Cytochrome c family protein (PP_3822) in Pseudomonas putida

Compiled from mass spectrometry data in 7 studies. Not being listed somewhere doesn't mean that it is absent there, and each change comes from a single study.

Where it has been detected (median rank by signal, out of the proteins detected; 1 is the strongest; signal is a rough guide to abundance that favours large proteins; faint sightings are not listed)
• cultured cells  no. 1000 of 2100 (7 studies, 530 to 1400)

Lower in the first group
• engineered Pseudomonas putida KT2440 strain grown in M9 minimal medium | L-malate added to D-alanine vs D-alanine alone | 2× (n=3)
• engineered Pseudomonas putida KT2440 strain grown in M9 minimal medium | p-coumarate added to D-alanine and L-malate vs D-alanine and L-malate alone | 2.7× (n=3)
• Pseudomonas putida KT2440 engineered strain 2595 | 48 h vs 8 h in deepwell plates | 7× (n=3)
• Pseudomonas putida KT2440 cells | 50 uM PQQ vs DMSO, start-phase culture | 1.8× (n=4)